# I79_020820 (Twinfilin-1), Cricetulus griseus

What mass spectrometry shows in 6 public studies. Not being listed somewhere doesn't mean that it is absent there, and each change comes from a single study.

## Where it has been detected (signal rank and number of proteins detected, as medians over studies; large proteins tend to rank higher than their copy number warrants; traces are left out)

- CHO-K1 cells | #730 of 3700 (4 studies, 330 to 1000)
- CHO-K1GS cells | #1900 of 4700 (1 study)

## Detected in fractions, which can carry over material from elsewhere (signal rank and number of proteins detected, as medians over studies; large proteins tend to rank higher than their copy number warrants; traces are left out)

- CHO cells, culture medium | #370 of 1400 (1 study)
- CHO cells, subcellular fractions pooled | #1000 of 4600 (1 study)